== NH(3)-dependent NAD(+) synthetase (nadE) in Bacillus subtilis ==

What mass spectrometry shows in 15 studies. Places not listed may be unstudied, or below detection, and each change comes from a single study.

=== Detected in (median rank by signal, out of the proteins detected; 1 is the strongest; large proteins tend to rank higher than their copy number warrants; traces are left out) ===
- spores and germinating cells; no. 110 of 1500 (1 study)
- cultured cells; no. 220 of 1600 (9 studies, middle half 200 to 280)
- spores; no. 240 of 1500 (2 studies, 180 to 290)
- pellicle biofilm; no. 340 of 2500 (1 study)

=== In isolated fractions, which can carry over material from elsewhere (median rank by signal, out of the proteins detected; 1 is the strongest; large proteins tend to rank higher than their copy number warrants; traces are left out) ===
- cultured cells, soluble fraction; no. 150 of 1700 (1 study)
- cultured cells, cytosol; no. 220 of 930 (2 studies)

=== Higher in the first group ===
- 3% ethanol (60 min) vs untreated — Bacillus subtilis PY79 wild-type cells — 2.5-fold (n=3)
- 3% ethanol (60 min) vs untreated, in stressosome deletion strain — Bacillus subtilis PY79 cells with clean deletion of rsbRA-rsbS and all other stressosome components — 2.2-fold (n=3)
- 3% ethanol (60 min) vs untreated, in rsbRA/rsbS stop-codon strain — Bacillus subtilis PY79 cells with stop codons in rsbRA and rsbS and deletion of other stressosome components — 2.8-fold (n=3)
- 60 min at 54 °C vs before heat shock, wild type — Bacillus subtilis cultures grown in LB medium at 37 °C — 1.9-fold (n=3)
- 30 min at 54 °C vs before heat shock, ymcA deletion — Bacillus subtilis cultures grown in LB medium at 37 °C — 1.7-fold (n=3)
- 60 min at 54 °C vs before heat shock, ymcA deletion — Bacillus subtilis cultures grown in LB medium at 37 °C — 1.9-fold (n=3)
- transition phase vs late exponential phase, ymcA deletion — Bacillus subtilis 168 cells grown in LB — 1.7-fold (n=4)
- transition phase vs late exponential phase, (p)ppGpp0 mutant — Bacillus subtilis 168 cells grown in LB — 1.9-fold (n=4)